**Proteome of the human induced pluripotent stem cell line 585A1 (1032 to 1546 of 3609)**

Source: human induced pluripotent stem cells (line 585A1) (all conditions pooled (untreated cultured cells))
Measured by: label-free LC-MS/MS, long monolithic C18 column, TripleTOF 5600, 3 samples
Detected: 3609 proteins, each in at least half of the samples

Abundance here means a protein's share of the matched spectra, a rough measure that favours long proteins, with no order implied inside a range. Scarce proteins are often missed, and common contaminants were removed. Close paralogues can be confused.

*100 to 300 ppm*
{"symbol": "AARS2", "protein_id": "Q5JTZ9"}
{"symbol": "AATF", "protein_id": "Q9NY61"}
{"symbol": "ABCD3", "protein_id": "P28288"}
{"symbol": "ACACA", "protein_id": "Q13085"}
{"symbol": "ACAD9", "protein_id": "Q9H845"}
{"symbol": "ACADSB", "protein_id": "P45954"}
{"symbol": "ACAT1", "protein_id": "P24752"}
{"symbol": "ACOT7", "protein_id": "O00154"}
{"symbol": "ACSL4", "protein_id": "O60488"}
{"symbol": "ACTR1A", "protein_id": "P61163"}
{"symbol": "ACTR2", "protein_id": "P61160"}
{"symbol": "ADNP", "protein_id": "Q9H2P0"}
{"symbol": "ADSL", "protein_id": "P30566"}
{"symbol": "ADSS2", "protein_id": "P30520"}
{"symbol": "AGO2", "protein_id": "Q9UKV8"}
{"symbol": "AHNAK", "protein_id": "Q09666"}
{"symbol": "AHSA1", "protein_id": "O95433"}
{"symbol": "AIMP1", "protein_id": "Q12904"}
{"symbol": "AIMP2", "protein_id": "Q13155"}
{"symbol": "AK4", "protein_id": "P27144"}
{"symbol": "ALDOC", "protein_id": "P09972"}
{"symbol": "ANK3", "protein_id": "Q12955"}
{"symbol": "ANXA11", "protein_id": "P50995"}
{"symbol": "ANXA3", "protein_id": "P12429"}
{"symbol": "ANXA4", "protein_id": "P09525"}
{"symbol": "ANXA7", "protein_id": "P20073"}
{"symbol": "AP2A2", "protein_id": "O94973"}
{"symbol": "AP2M1", "protein_id": "Q96CW1"}
{"symbol": "ARFGEF1", "protein_id": "Q9Y6D6"}
{"symbol": "ARHGAP1", "protein_id": "Q07960"}
{"symbol": "ARHGEF2", "protein_id": "Q92974"}
{"symbol": "ARID2", "protein_id": "Q68CP9"}
{"symbol": "ARL1", "protein_id": "P40616"}
{"symbol": "ARL8A", "protein_id": "Q96BM9"}
{"symbol": "ARPC1A", "protein_id": "Q92747"}
{"symbol": "ASAH1", "protein_id": "Q13510"}
{"symbol": "ASCC3", "protein_id": "Q8N3C0"}
{"symbol": "ASH2L", "protein_id": "Q9UBL3"}
{"symbol": "ASMTL", "protein_id": "O95671"}
{"symbol": "ASPH", "protein_id": "Q12797"}
{"symbol": "ATAD1", "protein_id": "Q8NBU5"}
{"symbol": "ATAD3A", "protein_id": "Q9NVI7"}
{"symbol": "ATL3", "protein_id": "Q6DD88"}
{"symbol": "ATP13A1", "protein_id": "Q9HD20"}
{"symbol": "ATP1B3", "protein_id": "P54709"}
{"symbol": "ATP5ME", "protein_id": "P56385"}
{"symbol": "ATP6V1B2", "protein_id": "P21281"}
{"symbol": "ATXN10", "protein_id": "Q9UBB4"}
{"symbol": "ATXN2L", "protein_id": "Q8WWM7"}
{"symbol": "BAG6", "protein_id": "P46379"}
{"symbol": "BANF1", "protein_id": "O75531"}
{"symbol": "BASP1", "protein_id": "P80723"}
{"symbol": "BCAM", "protein_id": "P50895"}
{"symbol": "BCAT1", "protein_id": "P54687"}
{"symbol": "BCKDHB", "protein_id": "P21953"}
{"symbol": "BRD4", "protein_id": "O60885"}
{"symbol": "BUD31", "protein_id": "P41223"}
{"symbol": "BYSL", "protein_id": "Q13895"}
{"symbol": "CACYBP", "protein_id": "Q9HB71"}
{"symbol": "CAPNS1", "protein_id": "P04632"}
{"symbol": "CARS1", "protein_id": "P49589"}
{"symbol": "CBR1", "protein_id": "P16152"}
{"symbol": "CBS", "protein_id": "P35520"}
{"symbol": "CBX1", "protein_id": "P83916"}
{"symbol": "CCDC6", "protein_id": "Q16204"}
{"symbol": "CDC37", "protein_id": "Q16543"}
{"symbol": "CDCA7L", "protein_id": "Q96GN5"}
{"symbol": "CELF1", "protein_id": "Q92879"}
{"symbol": "CENPF", "protein_id": "P49454"}
{"symbol": "CHAMP1", "protein_id": "Q96JM3"}
{"symbol": "CHD2", "protein_id": "O14647"}
{"symbol": "CHID1", "protein_id": "Q9BWS9"}
{"symbol": "CLDN6", "protein_id": "P56747"}
{"symbol": "CLPX", "protein_id": "O76031"}
{"symbol": "CLU", "protein_id": "P10909"}
{"symbol": "CMAS", "protein_id": "Q8NFW8"}
{"symbol": "CNBP", "protein_id": "P62633"}
{"symbol": "CNP", "protein_id": "P09543"}
{"symbol": "CNPY3", "protein_id": "Q9BT09"}
{"symbol": "COIL", "protein_id": "P38432"}
{"symbol": "COPG1", "protein_id": "Q9Y678"}
{"symbol": "COPS4", "protein_id": "Q9BT78"}
{"symbol": "COPZ1", "protein_id": "P61923"}
{"symbol": "COTL1", "protein_id": "Q14019"}
{"symbol": "CPOX", "protein_id": "P36551"}
{"symbol": "CPSF6", "protein_id": "Q16630"}
{"symbol": "CPSF7", "protein_id": "Q8N684"}
{"symbol": "CRABP1", "protein_id": "P29762"}
{"symbol": "CRKL", "protein_id": "P46109"}
{"symbol": "CRNKL1", "protein_id": "Q9BZJ0"}
{"symbol": "CSNK2A2", "protein_id": "P19784"}
{"symbol": "CSNK2B", "protein_id": "P67870"}
{"symbol": "CSRP2", "protein_id": "Q16527"}
{"symbol": "CTNNBL1", "protein_id": "Q8WYA6"}
{"symbol": "CTPS1", "protein_id": "P17812"}
{"symbol": "CTR9", "protein_id": "Q6PD62"}
{"symbol": "CTSV", "protein_id": "O60911"}
{"symbol": "CUL3", "protein_id": "Q13618"}
{"symbol": "CYB5B", "protein_id": "O43169"}
{"symbol": "CYC1", "protein_id": "P08574"}
{"symbol": "CYCS", "protein_id": "P99999"}
{"symbol": "DAD1", "protein_id": "P61803"}
{"symbol": "DARS2", "protein_id": "Q6PI48"}
{"symbol": "DBT", "protein_id": "P11182"}
{"symbol": "DCAF13", "protein_id": "Q9NV06"}
{"symbol": "DCTN2", "protein_id": "Q13561"}
{"symbol": "DDT", "protein_id": "P30046"}
{"symbol": "DDX10", "protein_id": "Q13206"}
{"symbol": "DDX19A", "protein_id": "Q9NUU7"}
{"symbol": "DDX39A", "protein_id": "O00148"}
{"symbol": "DHCR7", "protein_id": "Q9UBM7"}
{"symbol": "DHX30", "protein_id": "Q7L2E3"}
{"symbol": "DHX36", "protein_id": "Q9H2U1"}
{"symbol": "DIABLO", "protein_id": "Q9NR28"}
{"symbol": "DIAPH1", "protein_id": "O60610"}
{"symbol": "DIMT1", "protein_id": "Q9UNQ2"}
{"symbol": "DIS3", "protein_id": "Q9Y2L1"}
{"symbol": "DNAJA2", "protein_id": "O60884"}
{"symbol": "DNAJB1", "protein_id": "P25685"}
{"symbol": "DNAJB11", "protein_id": "Q9UBS4"}
{"symbol": "DNAJC11", "protein_id": "Q9NVH1"}
{"symbol": "DNAJC7", "protein_id": "Q99615"}
{"symbol": "DNM2", "protein_id": "P50570"}
{"symbol": "DPF2", "protein_id": "Q92785"}
{"symbol": "DPP3", "protein_id": "Q9NY33"}
{"symbol": "DSG2", "protein_id": "Q14126"}
{"symbol": "DUT", "protein_id": "P33316"}
{"symbol": "DYNC1I2", "protein_id": "Q13409"}
{"symbol": "DYNLL1", "protein_id": "P63167"}
{"symbol": "EDC4", "protein_id": "Q6P2E9"}
{"symbol": "EEF1E1", "protein_id": "O43324"}
{"symbol": "EHMT2", "protein_id": "Q96KQ7"}
{"symbol": "EIF1AY", "protein_id": "O14602"}
{"symbol": "EIF2AK2", "protein_id": "P19525"}
{"symbol": "EIF3F", "protein_id": "O00303"}
{"symbol": "EIF3G", "protein_id": "O75821"}
{"symbol": "EIF3H", "protein_id": "O15372"}
{"symbol": "EIF3K", "protein_id": "Q9UBQ5"}
{"symbol": "EIF4B", "protein_id": "P23588"}
{"symbol": "EIF5", "protein_id": "P55010"}
{"symbol": "EML4", "protein_id": "Q9HC35"}
{"symbol": "ENAH", "protein_id": "Q8N8S7"}
{"symbol": "ENO2", "protein_id": "P09104"}
{"symbol": "ERAP1", "protein_id": "Q9NZ08"}
{"symbol": "ESD", "protein_id": "P10768"}
{"symbol": "ESYT2", "protein_id": "A0FGR8"}
{"symbol": "ETFB", "protein_id": "P38117"}
{"symbol": "EWSR1", "protein_id": "Q01844"}
{"symbol": "EXOSC2", "protein_id": "Q13868"}
{"symbol": "EXOSC3", "protein_id": "Q9NQT5"}
{"symbol": "EXOSC5", "protein_id": "Q9NQT4"}
{"symbol": "EXOSC7", "protein_id": "Q15024"}
{"symbol": "EXOSC8", "protein_id": "Q96B26"}
{"symbol": "F11R", "protein_id": "Q9Y624"}
{"symbol": "FABP5", "protein_id": "Q01469"}
{"symbol": "FAF2", "protein_id": "Q96CS3"}
{"symbol": "FAM98B", "protein_id": "Q52LJ0"}
{"symbol": "FARSA", "protein_id": "Q9Y285"}
{"symbol": "FDPS", "protein_id": "P14324"}
{"symbol": "FDXR", "protein_id": "P22570"}
{"symbol": "FEN1", "protein_id": "P39748"}
{"symbol": "FKBP2", "protein_id": "P26885"}
{"symbol": "FLAD1", "protein_id": "Q8NFF5"}
{"symbol": "FTO", "protein_id": "Q9C0B1"}
{"symbol": "G6PD", "protein_id": "P11413"}
{"symbol": "GALNT2", "protein_id": "Q10471"}
{"symbol": "GAR1", "protein_id": "Q9NY12"}
{"symbol": "GATD3", "protein_id": "P0DPI2"}
{"symbol": "GCA", "protein_id": "P28676"}
{"symbol": "GCDH", "protein_id": "Q92947"}
{"symbol": "GET3", "protein_id": "O43681"}
{"symbol": "GFPT1", "protein_id": "Q06210"}
{"symbol": "GGH", "protein_id": "Q92820"}
{"symbol": "GLA", "protein_id": "P06280"}
{"symbol": "GLYR1", "protein_id": "Q49A26"}
{"symbol": "GNAQ", "protein_id": "P50148"}
{"symbol": "GNB2", "protein_id": "P62879"}
{"symbol": "GNPDA1", "protein_id": "P46926"}
{"symbol": "GNS", "protein_id": "P15586"}
{"symbol": "GOLGA2", "protein_id": "Q08379"}
{"symbol": "GOLPH3", "protein_id": "Q9H4A6"}
{"symbol": "GPC4", "protein_id": "O75487"}
{"symbol": "GPX1", "protein_id": "P07203"}
{"symbol": "GPX8", "protein_id": "Q8TED1"}
{"symbol": "GRSF1", "protein_id": "Q12849"}
{"symbol": "GRWD1", "protein_id": "Q9BQ67"}
{"symbol": "GSN", "protein_id": "P06396"}
{"symbol": "GTF3C3", "protein_id": "Q9Y5Q9"}
{"symbol": "GTF3C5", "protein_id": "Q9Y5Q8"}
{"symbol": "GTPBP1", "protein_id": "O00178"}
{"symbol": "H1-10", "protein_id": "Q92522"}
{"symbol": "HARS1", "protein_id": "P12081"}
{"symbol": "HAT1", "protein_id": "O14929"}
{"symbol": "HDGF", "protein_id": "P51858"}
{"symbol": "HDGFL2", "protein_id": "Q7Z4V5"}
{"symbol": "HIBCH", "protein_id": "Q6NVY1"}
{"symbol": "HLA-C", "protein_id": "P10321"}
{"symbol": "HMGCS1", "protein_id": "Q01581"}
{"symbol": "HMOX2", "protein_id": "P30519"}
{"symbol": "HP1BP3", "protein_id": "Q5SSJ5"}
{"symbol": "HSPB1", "protein_id": "P04792"}
{"symbol": "IGFBP2", "protein_id": "P18065"}
{"symbol": "IK", "protein_id": "Q13123"}
{"symbol": "ILVBL", "protein_id": "A1L0T0"}
{"symbol": "IMP3", "protein_id": "Q9NV31"}
{"symbol": "INTS3", "protein_id": "Q68E01"}
{"symbol": "IPO9", "protein_id": "Q96P70"}
{"symbol": "ISOC2", "protein_id": "Q96AB3"}
{"symbol": "ITGA6", "protein_id": "P23229"}
{"symbol": "IVD", "protein_id": "P26440"}
{"symbol": "KAT7", "protein_id": "O95251"}
{"symbol": "KDM3B", "protein_id": "Q7LBC6"}
{"symbol": "KDM5B", "protein_id": "Q9UGL1"}
{"symbol": "KIF22", "protein_id": "Q14807"}
{"symbol": "KIF2C", "protein_id": "Q99661"}
{"symbol": "KIF4A", "protein_id": "O95239"}
{"symbol": "KLC1", "protein_id": "Q07866"}
{"symbol": "KNOP1", "protein_id": "Q1ED39"}
{"symbol": "KPNA3", "protein_id": "O00505"}
{"symbol": "KRR1", "protein_id": "Q13601"}
{"symbol": "LAMC1", "protein_id": "P11047"}
{"symbol": "LARS2", "protein_id": "Q15031"}
{"symbol": "LGALS3BP", "protein_id": "Q08380"}
{"symbol": "LIG1", "protein_id": "P18858"}
{"symbol": "LRPAP1", "protein_id": "P30533"}
{"symbol": "LRRC40", "protein_id": "Q9H9A6"}
{"symbol": "LSM2", "protein_id": "Q9Y333"}
{"symbol": "LSM6", "protein_id": "P62312"}
{"symbol": "LSM8", "protein_id": "O95777"}
{"symbol": "LUC7L3", "protein_id": "O95232"}
{"symbol": "MACROH2A2", "protein_id": "Q9P0M6"}
{"symbol": "MAGED2", "protein_id": "Q9UNF1"}
{"symbol": "MAK16", "protein_id": "Q9BXY0"}
{"symbol": "MANF", "protein_id": "P55145"}
{"symbol": "MARCKS", "protein_id": "P29966"}
{"symbol": "MBD3", "protein_id": "O95983"}
{"symbol": "MBOAT7", "protein_id": "Q96N66"}
{"symbol": "MCU", "protein_id": "Q8NE86"}
{"symbol": "MESD", "protein_id": "Q14696"}
{"symbol": "METAP2", "protein_id": "P50579"}
{"symbol": "MGME1", "protein_id": "Q9BQP7"}
{"symbol": "MGST1", "protein_id": "P10620"}
{"symbol": "MIPEP", "protein_id": "Q99797"}
{"symbol": "MIX23", "protein_id": "Q4VC31"}
{"symbol": "MLEC", "protein_id": "Q14165"}
{"symbol": "MMS19", "protein_id": "Q96T76"}
{"symbol": "MORF4L1", "protein_id": "Q9UBU8"}
{"symbol": "MPHOSPH10", "protein_id": "O00566"}
{"symbol": "MRE11", "protein_id": "P49959"}
{"symbol": "MRPL1", "protein_id": "Q9BYD6"}
{"symbol": "MRPL15", "protein_id": "Q9P015"}
{"symbol": "MRPL19", "protein_id": "P49406"}
{"symbol": "MRPL23", "protein_id": "Q16540"}
{"symbol": "MRPL37", "protein_id": "Q9BZE1"}
{"symbol": "MRPL41", "protein_id": "Q8IXM3"}
{"symbol": "MRPS22", "protein_id": "P82650"}
{"symbol": "MRPS27", "protein_id": "Q92552"}
{"symbol": "MRPS31", "protein_id": "Q92665"}
{"symbol": "MRTO4", "protein_id": "Q9UKD2"}
{"symbol": "MSI1", "protein_id": "O43347"}
{"symbol": "MT-CO2", "protein_id": "P00403"}
{"symbol": "MTA2", "protein_id": "O94776"}
{"symbol": "MTDH", "protein_id": "Q86UE4"}
{"symbol": "MTX1", "protein_id": "Q13505"}
{"symbol": "MYEF2", "protein_id": "Q9P2K5"}
{"symbol": "MYO1B", "protein_id": "O43795"}
{"symbol": "NACC1", "protein_id": "Q96RE7"}
{"symbol": "NAGLU", "protein_id": "P54802"}
{"symbol": "NAMPT", "protein_id": "P43490"}
{"symbol": "NAPA", "protein_id": "P54920"}
{"symbol": "NCAPD2", "protein_id": "Q15021"}
{"symbol": "NCLN", "protein_id": "Q969V3"}
{"symbol": "NCSTN", "protein_id": "Q92542"}
{"symbol": "NDUFA13", "protein_id": "Q9P0J0"}
{"symbol": "NDUFA5", "protein_id": "Q16718"}
{"symbol": "NDUFA8", "protein_id": "P51970"}
{"symbol": "NDUFAF7", "protein_id": "Q7L592"}
{"symbol": "NELFB", "protein_id": "Q8WX92"}
{"symbol": "NLE1", "protein_id": "Q9NVX2"}
{"symbol": "NMT1", "protein_id": "P30419"}
{"symbol": "NOL9", "protein_id": "Q5SY16"}
{"symbol": "NOP14", "protein_id": "P78316"}
{"symbol": "NRAS", "protein_id": "P01111"}
{"symbol": "NSF", "protein_id": "P46459"}
{"symbol": "NSUN5", "protein_id": "Q96P11"}
{"symbol": "NTPCR", "protein_id": "Q9BSD7"}
{"symbol": "NUDC", "protein_id": "Q9Y266"}
{"symbol": "NUDT16L1", "protein_id": "Q9BRJ7"}
{"symbol": "NUDT5", "protein_id": "Q9UKK9"}
{"symbol": "NUP37", "protein_id": "Q8NFH4"}
{"symbol": "NUP43", "protein_id": "Q8NFH3"}
{"symbol": "NUP50", "protein_id": "Q9UKX7"}
{"symbol": "NVL", "protein_id": "O15381"}
{"symbol": "OCIAD1", "protein_id": "Q9NX40"}
{"symbol": "OCIAD2", "protein_id": "Q56VL3"}
{"symbol": "OGT", "protein_id": "O15294"}
{"symbol": "OLA1", "protein_id": "Q9NTK5"}
{"symbol": "ORC4", "protein_id": "O43929"}
{"symbol": "OSBPL8", "protein_id": "Q9BZF1"}
{"symbol": "OTUB1", "protein_id": "Q96FW1"}
{"symbol": "OXSR1", "protein_id": "O95747"}
{"symbol": "PABPC4", "protein_id": "Q13310"}
{"symbol": "PAF1", "protein_id": "Q8N7H5"}
{"symbol": "PAFAH1B1", "protein_id": "P43034"}
{"symbol": "PAFAH1B2", "protein_id": "P68402"}
{"symbol": "PAFAH1B3", "protein_id": "Q15102"}
{"symbol": "PARN", "protein_id": "O95453"}
{"symbol": "PCID2", "protein_id": "Q5JVF3"}
{"symbol": "PDCD6", "protein_id": "O75340"}
{"symbol": "PDHX", "protein_id": "O00330"}
{"symbol": "PDK3", "protein_id": "Q15120"}
{"symbol": "PDPR", "protein_id": "Q8NCN5"}
{"symbol": "PFDN6", "protein_id": "O15212"}
{"symbol": "PFKL", "protein_id": "P17858"}
{"symbol": "PFKM", "protein_id": "P08237"}
{"symbol": "PFKP", "protein_id": "Q01813"}
{"symbol": "PGAM5", "protein_id": "Q96HS1"}
{"symbol": "PGRMC2", "protein_id": "O15173"}
{"symbol": "PHF5A", "protein_id": "Q7RTV0"}
{"symbol": "PICALM", "protein_id": "Q13492"}
{"symbol": "PIGS", "protein_id": "Q96S52"}
{"symbol": "PLAA", "protein_id": "Q9Y263"}
{"symbol": "PLCB3", "protein_id": "Q01970"}
{"symbol": "PLIN3", "protein_id": "O60664"}
{"symbol": "PLK1", "protein_id": "P53350"}
{"symbol": "PLOD1", "protein_id": "Q02809"}
{"symbol": "PLOD3", "protein_id": "O60568"}
{"symbol": "PLRG1", "protein_id": "O43660"}
{"symbol": "PNKP", "protein_id": "Q96T60"}
{"symbol": "PNP", "protein_id": "P00491"}
{"symbol": "PNPT1", "protein_id": "Q8TCS8"}
{"symbol": "POLDIP2", "protein_id": "Q9Y2S7"}
{"symbol": "POLR1A", "protein_id": "O95602"}
{"symbol": "POU5F1", "protein_id": "Q01860"}
{"symbol": "PPA1", "protein_id": "Q15181"}
{"symbol": "PPA2", "protein_id": "Q9H2U2"}
{"symbol": "PPAT", "protein_id": "Q06203"}
{"symbol": "PPID", "protein_id": "Q08752"}
{"symbol": "PPM1G", "protein_id": "O15355"}
{"symbol": "PPOX", "protein_id": "P50336"}
{"symbol": "PPP1CB", "protein_id": "P62140"}
{"symbol": "PPP2R2A", "protein_id": "P63151"}
{"symbol": "PREP", "protein_id": "P48147"}
{"symbol": "PRKAR2A", "protein_id": "P13861"}
{"symbol": "PRKRA", "protein_id": "O75569"}
{"symbol": "PRODH", "protein_id": "O43272"}
{"symbol": "PRP4K", "protein_id": "Q13523"}
{"symbol": "PRPF38A", "protein_id": "Q8NAV1"}
{"symbol": "PRPS1", "protein_id": "P60891"}
{"symbol": "PRPSAP2", "protein_id": "O60256"}
{"symbol": "PRXL2A", "protein_id": "Q9BRX8"}
{"symbol": "PSMA3", "protein_id": "P25788"}
{"symbol": "PSMA5", "protein_id": "P28066"}
{"symbol": "PSMB2", "protein_id": "P49721"}
{"symbol": "PSMB7", "protein_id": "Q99436"}
{"symbol": "PSMD4", "protein_id": "P55036"}
{"symbol": "PSMD5", "protein_id": "Q16401"}
{"symbol": "PSMD8", "protein_id": "P48556"}
{"symbol": "PTCD3", "protein_id": "Q96EY7"}
{"symbol": "PTGES2", "protein_id": "Q9H7Z7"}
{"symbol": "PTGIS", "protein_id": "Q16647"}
{"symbol": "PTK7", "protein_id": "Q13308"}
{"symbol": "PXDN", "protein_id": "Q92626"}
{"symbol": "QKI", "protein_id": "Q96PU8"}
{"symbol": "QPRT", "protein_id": "Q15274"}
{"symbol": "QSER1", "protein_id": "Q2KHR3"}
{"symbol": "QSOX2", "protein_id": "Q6ZRP7"}
{"symbol": "RAB10", "protein_id": "P61026"}
{"symbol": "RAB18", "protein_id": "Q9NP72"}
{"symbol": "RAB34", "protein_id": "Q9BZG1"}
{"symbol": "RAB3D", "protein_id": "O95716"}
{"symbol": "RAB5C", "protein_id": "P51148"}
{"symbol": "RAB6A", "protein_id": "P20340"}
{"symbol": "RAI14", "protein_id": "Q9P0K7"}
{"symbol": "RAP1B", "protein_id": "P61224"}
{"symbol": "RAVER1", "protein_id": "Q8IY67"}
{"symbol": "RBM10", "protein_id": "P98175"}
{"symbol": "RBM15", "protein_id": "Q96T37"}
{"symbol": "RBM17", "protein_id": "Q96I25"}
{"symbol": "RBM34", "protein_id": "P42696"}
{"symbol": "RBM8A", "protein_id": "Q9Y5S9"}
{"symbol": "RCL1", "protein_id": "Q9Y2P8"}
{"symbol": "RCOR2", "protein_id": "Q8IZ40"}
{"symbol": "RECQL", "protein_id": "P46063"}
{"symbol": "RFC1", "protein_id": "P35251"}
{"symbol": "RFC3", "protein_id": "P40938"}
{"symbol": "RHOT2", "protein_id": "Q8IXI1"}
{"symbol": "RMDN1", "protein_id": "Q96DB5"}
{"symbol": "RNMT", "protein_id": "O43148"}
{"symbol": "RNPS1", "protein_id": "Q15287"}
{"symbol": "RO60", "protein_id": "P10155"}
{"symbol": "RPA2", "protein_id": "P15927"}
{"symbol": "RPA3", "protein_id": "P35244"}
{"symbol": "RPF2", "protein_id": "Q9H7B2"}
{"symbol": "RPL21", "protein_id": "P46778"}
{"symbol": "RPL27A", "protein_id": "P46776"}
{"symbol": "RPL31", "protein_id": "P62899"}
{"symbol": "RPL32", "protein_id": "P62910"}
{"symbol": "RPL34", "protein_id": "P49207"}
{"symbol": "RPL37A", "protein_id": "P61513"}
{"symbol": "RPL38", "protein_id": "P63173"}
{"symbol": "RPP30", "protein_id": "P78346"}
{"symbol": "RPRD1A", "protein_id": "Q96P16"}
{"symbol": "RPS15", "protein_id": "P62841"}
{"symbol": "RPS21", "protein_id": "P63220"}
{"symbol": "RPS26", "protein_id": "P62854"}
{"symbol": "RPS28", "protein_id": "P62857"}
{"symbol": "RPS29", "protein_id": "P62273"}
{"symbol": "RPS4Y1", "protein_id": "P22090"}
{"symbol": "RRM1", "protein_id": "P23921"}
{"symbol": "RRP1", "protein_id": "P56182"}
{"symbol": "RSF1", "protein_id": "Q96T23"}
{"symbol": "S100A11", "protein_id": "P31949"}
{"symbol": "SALL2", "protein_id": "Q9Y467"}
{"symbol": "SAMHD1", "protein_id": "Q9Y3Z3"}
{"symbol": "SARNP", "protein_id": "P82979"}
{"symbol": "SARS1", "protein_id": "P49591"}
{"symbol": "SCAF4", "protein_id": "O95104"}
{"symbol": "SCP2", "protein_id": "P22307"}
{"symbol": "SDF4", "protein_id": "Q9BRK5"}
{"symbol": "SEC11A", "protein_id": "P67812"}
{"symbol": "SEC13", "protein_id": "P55735"}
{"symbol": "SEC31A", "protein_id": "O94979"}
{"symbol": "SEC61A1", "protein_id": "P61619"}
{"symbol": "SEC63", "protein_id": "Q9UGP8"}
{"symbol": "SF3A2", "protein_id": "Q15428"}
{"symbol": "SF3B4", "protein_id": "Q15427"}
{"symbol": "SF3B6", "protein_id": "Q9Y3B4"}
{"symbol": "SGPL1", "protein_id": "O95470"}
{"symbol": "SKP1", "protein_id": "P63208"}
{"symbol": "SLC25A24", "protein_id": "Q6NUK1"}
{"symbol": "SLC29A1", "protein_id": "Q99808"}
{"symbol": "SLC2A1", "protein_id": "P11166"}
{"symbol": "SLC2A3", "protein_id": "P11169"}
{"symbol": "SMARCB1", "protein_id": "Q12824"}
{"symbol": "SMARCE1", "protein_id": "Q969G3"}
{"symbol": "SMC2", "protein_id": "O95347"}
{"symbol": "SMC4", "protein_id": "Q9NTJ3"}
{"symbol": "SMC6", "protein_id": "Q96SB8"}
{"symbol": "SMS", "protein_id": "P52788"}
{"symbol": "SNRPB2", "protein_id": "P08579"}
{"symbol": "SNRPGP15", "protein_id": "A8MWD9"}
{"symbol": "SOD2", "protein_id": "P04179"}
{"symbol": "SPCS2", "protein_id": "Q15005"}
{"symbol": "SPTLC1", "protein_id": "O15269"}
{"symbol": "SRBD1", "protein_id": "Q8N5C6"}
{"symbol": "SRM", "protein_id": "P19623"}
{"symbol": "SRP54", "protein_id": "P61011"}
{"symbol": "SRP9", "protein_id": "P49458"}
{"symbol": "SRPRA", "protein_id": "P08240"}
{"symbol": "SRPRB", "protein_id": "Q9Y5M8"}
{"symbol": "SRRM1", "protein_id": "Q8IYB3"}
{"symbol": "SRSF2", "protein_id": "Q01130"}
{"symbol": "SSR1", "protein_id": "P43307"}
{"symbol": "ST13P4", "protein_id": "Q8IZP2"}
{"symbol": "STAT1", "protein_id": "P42224"}
{"symbol": "STAU1", "protein_id": "O95793"}
{"symbol": "STK26", "protein_id": "Q9P289"}
{"symbol": "STRBP", "protein_id": "Q96SI9"}
{"symbol": "STT3A", "protein_id": "P46977"}
{"symbol": "SUCLA2", "protein_id": "Q9P2R7"}
{"symbol": "SUGT1", "protein_id": "Q9Y2Z0"}
{"symbol": "SUPT5H", "protein_id": "O00267"}
{"symbol": "SURF4", "protein_id": "O15260"}
{"symbol": "TARS2", "protein_id": "Q9BW92"}
{"symbol": "TBCD", "protein_id": "Q9BTW9"}
{"symbol": "TBCE", "protein_id": "Q15813"}
{"symbol": "TCEA1", "protein_id": "P23193"}
{"symbol": "TECR", "protein_id": "Q9NZ01"}
{"symbol": "TFCP2", "protein_id": "Q12800"}
{"symbol": "THOC5", "protein_id": "Q13769"}
{"symbol": "THOC6", "protein_id": "Q86W42"}
{"symbol": "TIA1", "protein_id": "P31483"}
{"symbol": "TIMM50", "protein_id": "Q3ZCQ8"}
{"symbol": "TMA16", "protein_id": "Q96EY4"}
{"symbol": "TMED2", "protein_id": "Q15363"}
{"symbol": "TMED9", "protein_id": "Q9BVK6"}
{"symbol": "TMEM214", "protein_id": "Q6NUQ4"}
{"symbol": "TMEM33", "protein_id": "P57088"}
{"symbol": "TMEM43", "protein_id": "Q9BTV4"}
{"symbol": "TMOD3", "protein_id": "Q9NYL9"}
{"symbol": "TMSB4X", "protein_id": "P62328"}
{"symbol": "TMTC3", "protein_id": "Q6ZXV5"}
{"symbol": "TMX2", "protein_id": "Q9Y320"}
{"symbol": "TNKS1BP1", "protein_id": "Q9C0C2"}
{"symbol": "TPD52L2", "protein_id": "O43399"}
{"symbol": "TPM3", "protein_id": "P06753"}
{"symbol": "TPP1", "protein_id": "O14773"}
{"symbol": "TRA2A", "protein_id": "Q13595"}
{"symbol": "TRIP12", "protein_id": "Q14669"}
{"symbol": "TRMT1L", "protein_id": "Q7Z2T5"}
{"symbol": "TSFM", "protein_id": "P43897"}
{"symbol": "TUBA1A", "protein_id": "Q71U36"}
{"symbol": "TUBG1", "protein_id": "P23258"}
{"symbol": "TXN", "protein_id": "P10599"}
{"symbol": "TXNDC12", "protein_id": "O95881"}
{"symbol": "UBE2D3", "protein_id": "P61077"}
{"symbol": "UBE2L3", "protein_id": "P68036"}
{"symbol": "UBE2N", "protein_id": "P61088"}
{"symbol": "URB1", "protein_id": "O60287"}
{"symbol": "UTP3", "protein_id": "Q9NQZ2"}
{"symbol": "UTP4", "protein_id": "Q969X6"}
{"symbol": "UTP6", "protein_id": "Q9NYH9"}
{"symbol": "VAC14", "protein_id": "Q08AM6"}
{"symbol": "VIRMA", "protein_id": "Q69YN4"}
{"symbol": "VRK1", "protein_id": "Q99986"}
{"symbol": "XAB2", "protein_id": "Q9HCS7"}
{"symbol": "XPOT", "protein_id": "O43592"}
{"symbol": "XRCC1", "protein_id": "P18887"}
{"symbol": "YLPM1", "protein_id": "P49750"}
{"symbol": "YME1L1", "protein_id": "Q96TA2"}
{"symbol": "ZC3H15", "protein_id": "Q8WU90"}
{"symbol": "ZC3HC1", "protein_id": "Q86WB0"}
{"symbol": "ZNF326", "protein_id": "Q5BKZ1"}
{"symbol": "ZNF532", "protein_id": "Q9HCE3"}